S10I (Protein S100) in Salmo salar

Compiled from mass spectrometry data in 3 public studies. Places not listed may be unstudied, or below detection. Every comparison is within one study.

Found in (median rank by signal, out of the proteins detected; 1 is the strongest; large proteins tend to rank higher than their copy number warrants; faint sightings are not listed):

- skin mucus | no. 23 of 860 (1 study)
- pituitary gland | no. 230 of 9400 (1 study)
- foodcrust | no. 82 of 190 (1 study)
- telencephalon | no. 690 of 9700 (1 study)
- cerebellum | no. 1300 of 9300 (1 study)
- optic tectum | no. 1500 of 9400 (1 study)
- medulla oblongata | no. 1700 of 9100 (1 study)